## Oryza sativa OsJ_06971 (SAM domain-containing protein)

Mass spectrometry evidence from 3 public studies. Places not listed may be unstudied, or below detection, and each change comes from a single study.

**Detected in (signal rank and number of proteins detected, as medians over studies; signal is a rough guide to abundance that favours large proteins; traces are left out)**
  seed  #1500 of 6000 (1 study)
  leaf  #2200 of 7800 (3 studies, 1800 to 5500)

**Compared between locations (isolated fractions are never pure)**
  seed vs leaf — Oryza sativa — 1.6-fold higher (n=3)